Title: Protein abundance in stationary-phase Escherichia coli cells held in PBS without X-ray exposure (1 to 234 of 1873)

Escherichia coli cultures were grown to stationary phase, resuspended in phosphate-buffered saline and left unirradiated. They served as the no-dose control in a synchrotron X-ray footprinting study, in which hydroxyl radicals generated by X-rays oxidize solvent-exposed methionines in living cells. Proteins were extracted from whole cells, digested with trypsin and quantified label-free.

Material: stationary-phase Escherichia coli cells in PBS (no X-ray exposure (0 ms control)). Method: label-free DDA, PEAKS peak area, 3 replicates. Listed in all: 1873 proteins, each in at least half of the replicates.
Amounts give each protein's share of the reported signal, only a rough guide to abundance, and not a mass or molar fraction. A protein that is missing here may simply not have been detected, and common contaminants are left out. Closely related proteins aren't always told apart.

rank	gene	protein_id	protein	share (ppm)
1	tufA	P0A6N2	Elongation factor Tu	60000
2	ompA	P0A910	Outer membrane protein A	25000
3	lpp	P69776	Major outer membrane lipoprotein Lpp	23000
4	dnaK	A7ZHA4	Chaperone protein DnaK	19000
5	groEL	B7LC02	Chaperonin GroEL	14000
6	gapA	P0A9B3	Glyceraldehyde-3-phosphate dehydrogenase	14000
7	ahpC	P0AE08	Alkyl hydroperoxide reductase C	13000
8	ompC	P06996	Outer membrane porin C	12000
9	fusA	C4ZUJ5	Elongation factor G	11000
10	rpsA	P0AG68	Small ribosomal subunit protein bS1	9700
11	rbsB	P02925	Ribose import binding protein RbsB	9700
12	eno	B1IU62	Enolase	9500
13	pflB	P09373	Formate acetyltransferase 1	9200
14	tsf	Q1RG19	Elongation factor Ts	9100
15	gatY	C4ZSI0	D-tagatose-1,6-bisphosphate aldolase subunit GatY	8400
16	slp	P37194	Outer membrane protein Slp	7600
17	kduI	A8A3X7	4-deoxy-L-threo-5-hexosulose-uronate ketol-isomerase	7100
18	aceE	P0AFG9	Pyruvate dehydrogenase E1 component	7000
19	rplL	A7ZUK0	Large ribosomal subunit protein bL12	6800
20	glyA	A8A359	Serine hydroxymethyltransferase	6800
21	atpD	A1AHR4	ATP synthase subunit beta	6600
22	rpsD	B6I210	Small ribosomal subunit protein uS4	6300
23	rpsE	P0A7W3	Small ribosomal subunit protein uS5	6200
24	pgk	Q0TDT0	Phosphoglycerate kinase	6100
25	atpA	A8A6J7	ATP synthase subunit alpha	5800
26	sodB	P0AGD4	Superoxide dismutase [Fe]	5800
27	kduD	P37769	2-dehydro-3-deoxy-D-gluconate 5-dehydrogenase	5700
28	rplA	B5Z080	Large ribosomal subunit protein uL1	5600
29	rpoC	B1IUQ9	DNA-directed RNA polymerase subunit beta'	5500
30	clpB	P63285	Chaperone protein ClpB	5400
31	rplI	A1AJA7	Large ribosomal subunit protein bL9	5200
32	cysK	P0ABK5	Cysteine synthase A	5200
33	tig	B7MQF2	Trigger factor	5200
34	rplF	B7UK29	Large ribosomal subunit protein uL6	5100
35	hns	P0ACF8	DNA-binding protein H-NS	5100
36	rplJ	C5A0S5	Large ribosomal subunit protein uL10	5000
37	rpoB	B1LNT9	DNA-directed RNA polymerase subunit beta	5000
38	adhE	P0A9Q7	Bifunctional aldehyde-alcohol dehydrogenase AdhE	4900
39	talB	P0A870	Transaldolase B	4700
40	acnB	P36683	Aconitate hydratase B	4600
41	rplB	B7MCT2	Large ribosomal subunit protein uL2	4600
42	purA	B1IT29	Adenylosuccinate synthetase	4500
43	icd	P08200	Isocitrate dehydrogenase [NADP]	4500
44	kbp	P0ADE7	Potassium binding protein Kbp	4400
45	rpsH	B1LHC0	Small ribosomal subunit protein uS8	4300
46	rpsC	P0A7V3	Small ribosomal subunit protein uS3	4300
47	ompW	P0A915	Outer membrane protein W	4200
48	aceF	P06959	Dihydrolipoyllysine-residue acetyltransferase component of pyruvate dehydrogenase complex	4100
49	lpdA	P0A9P2	Dihydrolipoyl dehydrogenase	4100
50	rplS	C4ZYM4	Large ribosomal subunit protein bL19	4000
51	hupA	P0ACF2	DNA-binding protein HU-alpha	4000
52	rpsG	P02359	Small ribosomal subunit protein uS7	4000
53	rplC	B1LHD4	Large ribosomal subunit protein uL3	4000
54	acnA	P25516	Aconitate hydratase A	4000
55	rplV	Q0TCE6	Large ribosomal subunit protein uL22	3900
56	grcA	B1IVP8	Autonomous glycyl radical cofactor	3900
57	rpsM	P0A7T1	Small ribosomal subunit protein uS13	3800
58	glmS	Q8XEG2	Glutamine--fructose-6-phosphate aminotransferase [isomerizing]	3800
59	sucC	A7ZJA8	Succinate--CoA ligase [ADP-forming] subunit beta	3800
60	rpsJ	B7N1A5	Small ribosomal subunit protein uS10	3800
61	rplO	B1IPZ8	Large ribosomal subunit protein uL15	3700
62	rplM	C4ZSW9	Large ribosomal subunit protein uL13	3700
63	eda	P0A955	KHG/KDPG aldolase	3600
64	rpsB	B7MP29	Small ribosomal subunit protein uS2	3600
65	ptsI	P08839	Phosphoenolpyruvate-protein phosphotransferase	3500
66	glpD	P13035	Aerobic glycerol-3-phosphate dehydrogenase	3500
67	ompF	P02931	Outer membrane porin F	3400
68	hdeA	P0AET0	Acid stress chaperone HdeA	3400
69	aceA	P0A9G7	Isocitrate lyase	3400
70	pykF	P0AD62	Pyruvate kinase I	3300
71	gltA	P0ABH8	Citrate synthase	3300
72	groES	B7NTK1	Co-chaperonin GroES	3200
73	fbaB	P0A991	Fructose-bisphosphate aldolase class 1	3100
74	rpoA	A8A5A0	DNA-directed RNA polymerase subunit alpha	3100
75	fbaA	P0AB72	Fructose-bisphosphate aldolase class 2	3100
76	deoD	B7NW64	Purine nucleoside phosphorylase DeoD-type	2900
77	hyaB	P0ACD8	Hydrogenase-1 large chain	2900
78	aspA	Q8XDS0	Aspartate ammonia-lyase	2900
79	rpsI	B6I1U8	Small ribosomal subunit protein uS9	2900
80	gnd	P00350	6-phosphogluconate dehydrogenase, decarboxylating	2900
81	pnp	A8A4Y0	Polyribonucleotide nucleotidyltransferase	2800
82	cydA	P0ABK0	Cytochrome bd-I ubiquinol oxidase subunit 1	2800
83	tpiA	A7ZUD3	Triosephosphate isomerase	2800
84	rplD	P60723	Large ribosomal subunit protein uL4	2800
85	fabB	P0A954	3-oxoacyl-[acyl-carrier-protein] synthase 1	2700
86	sdhA	P0AC43	Succinate dehydrogenase flavoprotein subunit	2700
87	talA	P0A867	Transaldolase A	2700
88	gcvP	C5A0H5	Glycine dehydrogenase (decarboxylating)	2700
89	deoB	P0A6K6	Phosphopentomutase	2700
90	gpmA	P62709	2,3-bisphosphoglycerate-dependent phosphoglycerate mutase	2600
91	gadC	Q8FHG6	Glutamate/gamma-aminobutyrate antiporter	2600
92	katE	P21179	Catalase HPII	2600
93	pckA	B1X750	Phosphoenolpyruvate carboxykinase (ATP)	2600
94	katG	P13029	Catalase-peroxidase	2600
95	sucA	P0AFG4	2-oxoglutarate dehydrogenase E1 component	2500
96	glpQ	P09394	Glycerophosphodiester phosphodiesterase, periplasmic	2500
97	aldA	P25553	Lactaldehyde dehydrogenase	2500
98	sucD	P0AGE9	Succinate--CoA ligase [ADP-forming] subunit alpha	2500
99	rplK	B5Z079	Large ribosomal subunit protein uL11	2500
100	aldB	P37685	Aldehyde dehydrogenase B	2400
101	rplU	B7N0W8	Large ribosomal subunit protein bL21	2400
102	lysU	P0A8N6	Lysine--tRNA ligase, heat inducible	2300
103	rplQ	B6I208	Large ribosomal subunit protein bL17	2300
104	rpsK	B1LHB1	Small ribosomal subunit protein uS11	2300
105	acpP	B7NKI6	Acyl carrier protein	2300
106	ompX	P0A919	Outer membrane protein X	2300
107	infB	B1XGY0	Translation initiation factor IF-2	2300
108	pgi	P0A6T1	Glucose-6-phosphate isomerase	2300
109	rpsO	A7ZS62	Small ribosomal subunit protein uS15	2200
110	yqjD	P64583	Uncharacterized protein YqjD	2200
111	kdgK	P37647	2-dehydro-3-deoxygluconokinase	2200
112	slyB	P0A906	Outer membrane lipoprotein SlyB	2200
113	glpK	B1XB92	Glycerol kinase	2100
114	bfr	P0ABD4	Bacterioferritin	2100
115	tktA	P27302	Transketolase 1	2100
116	frdA	P00363	Fumarate reductase flavoprotein subunit	2100
117	rplE	B7M1M2	Large ribosomal subunit protein uL5	2100
118	alaS	P00957	Alanine--tRNA ligase	2100
119	pykA	P21599	Pyruvate kinase II	2100
120	fabI	P0AEK5	Enoyl-[acyl-carrier-protein] reductase [NADH] FabI	2100
121	tpx	P0A864	Thiol peroxidase	2000
122	udp	P12758	Uridine phosphorylase	2000
123	tktB	P33570	Transketolase 2	2000
124	gpr	Q46851	L-glyceraldehyde 3-phosphate reductase	2000
125	ygiW	P0ADU5	Protein YgiW	2000
126	rpsS	B7NDT7	Small ribosomal subunit protein uS19	2000
127	sucB	P0AFG6	Dihydrolipoyllysine-residue succinyltransferase component of 2-oxoglutarate dehydrogenase complex	2000
128	cspC	P0A9Y7	Cold shock-like protein CspC	2000
129	crr	P69783	PTS system glucose-specific EIIA component	2000
130	rplN	B1LHC4	Large ribosomal subunit protein uL14	2000
131	tdcE	P42632	PFL-like enzyme TdcE	2000
132	malE	P0AEY0	Maltose/maltodextrin-binding periplasmic protein	1900
133	osmC	P0C0L2	Peroxiredoxin OsmC	1900
134	ridA	P0AF93	2-iminobutanoate/2-iminopropanoate deaminase	1900
135	rho	P0AG30	Transcription termination factor Rho	1900
136	elaB	P0AEH7	Protein ElaB	1800
137	fabA	B7LE54	3-hydroxydecanoyl-[acyl-carrier-protein] dehydratase	1800
138	pta	P0A9M8	Phosphate acetyltransferase	1800
139	degP	P0C0V1	Periplasmic serine endoprotease DegP	1800
140	ydgA	P77804	Protein YdgA	1700
141	hupB	P0ACF4	DNA-binding protein HU-beta	1700
142	purL	P15254	Phosphoribosylformylglycinamidine synthase	1700
143	nrdA	P00452	Ribonucleoside-diphosphate reductase 1 subunit alpha	1700
144	pepD	P15288	Cytosol non-specific dipeptidase	1700
145	glyS	A8A616	Glycine--tRNA ligase beta subunit	1700
146	ppa	P0A7A9	Inorganic pyrophosphatase	1700
147	rplR	A7ZSJ3	Large ribosomal subunit protein uL18	1700
148	ileS	B1XBF1	Isoleucine--tRNA ligase	1700
149	rbsA	P04983	Ribose import ATP-binding protein RbsA	1700
150	arcA	P0A9Q3	Aerobic respiration control protein ArcA	1600
151	rpsT	Q1RGH9	Small ribosomal subunit protein bS20	1600
152	yjbJ	P68207	UPF0337 protein YjbJ	1600
153	rplT	B1IPL2	Large ribosomal subunit protein bL20	1600
154	rplP	C4ZUG8	Large ribosomal subunit protein uL16	1500
155	rpsQ	B1IPY8	Small ribosomal subunit protein uS17	1500
156	rpsR	B7MST2	Small ribosomal subunit protein bS18	1500
157	rpsL	A7ZSL7	Small ribosomal subunit protein uS12	1500
158	skp	P0AEU8	Chaperone protein Skp	1500
159	guaB	P0ADG8	Inosine-5'-monophosphate dehydrogenase	1500
160	rne	P21513	Ribonuclease E	1500
161	serS	B6I8W4	Serine--tRNA ligase	1500
162	glpA	P0A9C1	Anaerobic glycerol-3-phosphate dehydrogenase subunit A	1400
163	lon	P0A9M0	Lon protease	1400
164	ftsH	P0AAI3	ATP-dependent zinc metalloprotease FtsH	1400
165	poxB	P07003	Pyruvate dehydrogenase [ubiquinone]	1400
166	rpsP	B7MIU7	Small ribosomal subunit protein bS16	1400
167	nuoG	P33602	NADH-quinone oxidoreductase subunit G	1400
168	tolC	P02930	Outer membrane protein TolC	1400
169	ybaY	P77717	Uncharacterized lipoprotein YbaY	1400
170	mdtE	P37636	Multidrug resistance protein MdtE	1400
171	agp	P19926	Glucose-1-phosphatase	1400
172	purC	B7M7H9	Phosphoribosylaminoimidazole-succinocarboxamide synthase	1300
173	trxA	P0AA26	Thioredoxin 1	1300
174	glnA	P0A9C7	Glutamine synthetase	1300
175	yihX	P0A8Y3	Alpha-D-glucose 1-phosphate phosphatase YihX	1300
176	aspC	P00509	Aspartate aminotransferase	1300
177	osmE	P0ADB2	Osmotically-inducible putative lipoprotein OsmE	1300
178	bamA	C4ZRR9	Outer membrane protein assembly factor BamA	1300
179	adk	B7N927	Adenylate kinase	1300
180	hldD	B6I3J9	ADP-L-glycero-D-manno-heptose-6-epimerase	1300
181	dapD	B1XD35	2,3,4,5-tetrahydropyridine-2,6-dicarboxylate N-succinyltransferase	1200
182	hdeB	P0AET2	Acid stress chaperone HdeB	1200
183	thrS	B1XGI1	Threonine--tRNA ligase	1200
184	tnaA	B7L853	Tryptophanase	1200
185	glpT	P08194	Glycerol-3-phosphate transporter	1200
186	pepN	P04825	Aminopeptidase N	1200
187	pal	P0A912	Peptidoglycan-associated lipoprotein	1200
188	ackA	P0A6A5	Acetate kinase	1200
189	ppc	B7UNT2	Phosphoenolpyruvate carboxylase	1200
190	proS	P16659	Proline--tRNA ligase	1200
191	ECIAI1_1048	B7M8Y8	NAD(P)H dehydrogenase (quinone)	1200
192	ettA	P0A9W3	Energy-dependent translational throttle protein EttA	1200
193	asnC	P0ACI6	Regulatory protein AsnC	1200
194	malP	P00490	Maltodextrin phosphorylase	1200
195	prs	P0A719	Ribose-phosphate pyrophosphokinase	1200
196	rplX	C4ZUG4	Large ribosomal subunit protein uL24	1100
197	ybjP	P75818	Uncharacterized lipoprotein YbjP	1100
198	leuS	P07813	Leucine--tRNA ligase	1100
199	crp	P0ACJ9	cAMP-activated global transcriptional regulator CRP	1100
200	sdhB	P07014	Succinate dehydrogenase iron-sulfur subunit	1100
201	infC	B1IPL0	Translation initiation factor IF-3	1100
202	valS	P07118	Valine--tRNA ligase	1100
203	atpF	Q0TAX3	ATP synthase subunit b	1100
204	aspS	A8A166	Aspartate--tRNA ligase	1100
205	yeaG	P0ACY5	Serine/threonine kinase YeaG	1100
206	nusA	P0AFF8	Transcription termination/antitermination protein NusA	1100
207	grxB	P0AC60	Glutaredoxin 2	1100
208	sodA	P00448	Superoxide dismutase [Mn]	1100
209	purD	P15640	Phosphoribosylamine--glycine ligase	1100
210	frr	C4ZRR4	Ribosome-recycling factor	1100
211	grpE	B1XBT4	Protein GrpE	1100
212	maeB	P76558	NADP-dependent malic enzyme	1100
213	dmlA	P76251	D-malate dehydrogenase [decarboxylating]	1000
214	fabG	P0AEK2	3-oxoacyl-[acyl-carrier-protein] reductase FabG	1000
215	ansB	P00805	L-asparaginase 2	1000
216	sohB	P0AG14	Probable protease SohB	1000
217	gyrB	P0AES6	DNA gyrase subunit B	1000
218	gatZ	C4ZSH9	D-tagatose-1,6-bisphosphate aldolase subunit GatZ	1000
219	asnS	A7ZK21	Asparagine--tRNA ligase	990
220	ihfA	B7M1C1	Integration host factor subunit alpha	970
221	atpG	A1AHR5	ATP synthase gamma chain	970
222	prlC	P27298	Oligopeptidase A	960
223	hflK	P0ABC8	Protein HflK	940
224	gabT	P22256	4-aminobutyrate aminotransferase GabT	940
225	gyrA	P0AES4	DNA gyrase subunit A	930
226	bla	P62593	Beta-lactamase TEM	930
227	manX	P69797	PTS system mannose-specific EIIAB component	930
228	pfkA	B7MI48	ATP-dependent 6-phosphofructokinase isozyme 1	930
229	kbl	P0AB78	2-amino-3-ketobutyrate coenzyme A ligase	920
230	rpmD	B7LI03	Large ribosomal subunit protein uL30	920
231	metG	B7L9Y6	Methionine--tRNA ligase	920
232	aceB	P08997	Malate synthase A	900
233	lysS	P0A8N4	Lysine--tRNA ligase	900
234	upp	C4ZX73	Uracil phosphoribosyltransferase	900

Translation elongation factor Tu leads the list, followed by the outer membrane proteins OmpA and Lpp and the chaperones DnaK and GroEL, as expected for a whole-cell E. coli extract. Glycolytic enzymes, ribosomal proteins, stress-related proteins such as AhpC and SodB, and the nucleoid protein H-NS are also prominent. Sugar-acid and galactitol catabolic enzymes such as KduI, KduD and GatY rank high, which likely reflects the strain and its growth state.